Title: PC 20:4_16:0

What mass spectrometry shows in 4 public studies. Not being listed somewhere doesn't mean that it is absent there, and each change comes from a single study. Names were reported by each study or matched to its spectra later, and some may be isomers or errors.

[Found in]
blood plasma (Homo sapiens): 1 study
U2OS cells (Homo sapiens): 1 study
blood plasma (Mus musculus): 1 study
blood serum (Mus musculus): 1 study

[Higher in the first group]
serum of female C57BL/6J mice bearing subcutaneous tumors | low-fiber purified diet vs chow, both with anti-PD-1 | 2.2-fold (n=8)

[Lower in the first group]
blood plasma of male C57BL/6 mice | high-fat diet for 10 weeks vs chow diet, both in adult mice | 2.7-fold (n=10)